## Rattus norvegicus Entpd5 Ectonucleoside triphosphate diphosphohydrolase 5 [Q6P6S9]

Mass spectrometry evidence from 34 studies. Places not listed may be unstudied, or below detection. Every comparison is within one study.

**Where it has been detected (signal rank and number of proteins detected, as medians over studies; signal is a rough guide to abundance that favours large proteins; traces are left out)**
- primary hepatocytes	rank 470 of 2200 (1 study)
- liver	rank 860 of 3300 (13 studies, middle half 710 to 960)
- kidney tubules	rank 1200 of 5900 (1 study)
- kidney	rank 1100 of 4000 (6 studies, 990 to 1400)
- bone marrow mesenchymal stromal cells	rank 1700 of 7300 (1 study)
- glomerulus	rank 1800 of 6200 (1 study)
- heart left ventricle	rank 1700 of 3300 (1 study)
- spinal cord	rank 2900 of 6600 (3 studies, 2400 to 3200)
- testis	rank 2500 of 4200 (2 studies, 1700 to 3300)
- right atrium	rank 3000 of 5700 (1 study)
- skeletal muscle	rank 2400 of 3400 (1 study)
- left atrium	rank 3100 of 5600 (1 study)
- neurointermediate lobe of pituitary	rank 3500 of 7300 (2 studies, 3000 to 4000)
- INS-1E cells	rank 4400 of 10000 (1 study)
- trigeminal ganglion	rank 3400 of 4800 (1 study)
- heart	rank 4000 of 6700 (1 study)
- right ventricle	rank 3600 of 5300 (1 study)
- cultured neuronal cells	rank 4200 of 6300 (1 study)
- hippocampus	rank 5600 of 8500 (2 studies, 5300 to 6000)

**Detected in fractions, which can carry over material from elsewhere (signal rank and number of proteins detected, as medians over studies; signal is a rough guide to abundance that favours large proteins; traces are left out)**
- liver, microsomes	rank 360 of 5400 (1 study)
- INS-1E cells, membranes	rank 2500 of 9300 (1 study)

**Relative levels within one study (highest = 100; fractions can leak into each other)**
- liver 100, kidney 85, testis 18
- kidney 100, skeletal muscle 19, testis 15, lung 8
- fractions of INS-1E cells: membranes 100, whole 45, nucleus 28

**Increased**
- membrane-enriched fraction of rat L6 myoblast cell line differentiated into myotubes | 3 days of differentiation vs undifferentiated myoblasts | 1.4x (n=3)
- membrane-enriched fraction of rat L6 myoblast cell line differentiated into myotubes | 7-day myotubes vs undifferentiated myoblasts | 2.3x (n=3)
- liver of adult male Sprague-Dawley rats fed a standard diet | high-dose disulfiram vs control diet | 1.6x (n=8)
- rat primary oligodendrocyte precursor cells differentiated into oligodendrocytes in culture for 72 h after siRNA electroporation | Fbxw7 siRNA knockdown vs non-targeting control siRNA | 1.7x (n=5)

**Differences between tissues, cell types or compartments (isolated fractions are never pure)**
- Rattus norvegicus | brain vs liver | quantified only in liver (n=3)
- Rattus norvegicus INS-1E cells | membrane fraction vs total lysate | 1.8x higher (n=3)
- Rattus norvegicus INS-1E cells | nucleus vs total lysate | 1.7x lower (n=3)
- Rattus norvegicus | liver vs brain | 23x higher (n=8, technical repeats)
- Rattus norvegicus | lung vs kidney | 13x lower (n=4)
- Rattus norvegicus | leg muscle vs kidney | 4.1x lower (n=4)
- Rattus norvegicus | testis vs liver, both fresh frozen | 2.8x lower (n=4)
- Rattus norvegicus | testis vs kidney | 6.3x lower (n=4)
- Rattus norvegicus | testis vs liver | 2.9x lower (n=3)